# Drosophila melanogaster Vps13B (Vacuolar protein sorting 13B, isoform A)

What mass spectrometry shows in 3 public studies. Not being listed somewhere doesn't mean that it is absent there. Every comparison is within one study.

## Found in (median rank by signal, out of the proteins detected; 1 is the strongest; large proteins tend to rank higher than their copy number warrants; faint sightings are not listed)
testis	#3400 of 5700 (1 study)
S2R+ cells	#3000 of 4200 (1 study)
prepupa	#4700 of 6900 (1 study)